**ADPRHL1 (ADP-ribosylhydrolase like 1), Sus scrofa**

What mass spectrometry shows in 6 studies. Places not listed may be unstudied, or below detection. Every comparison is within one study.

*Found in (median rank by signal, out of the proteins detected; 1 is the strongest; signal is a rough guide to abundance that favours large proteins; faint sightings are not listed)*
left ventricle | #460 of 5000 (1 study)
right ventricle | #520 of 5000 (1 study)
heart | #310 of 1400 (1 study)
right atrium | #600 of 5200 (1 study)
heart left ventricle | #430 of 2400 (2 studies, 420 to 440)
heart | #480 of 2400 (1 study)
left atrium | #770 of 5200 (1 study)
skeletal muscle | #910 of 3000 (1 study)

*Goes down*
skeletal muscle (tibialis cranialis) of 3.5-month-old pigs; Duchenne muscular dystrophy model (DMD exon 52 deletion) vs wild type: 2x (n=3)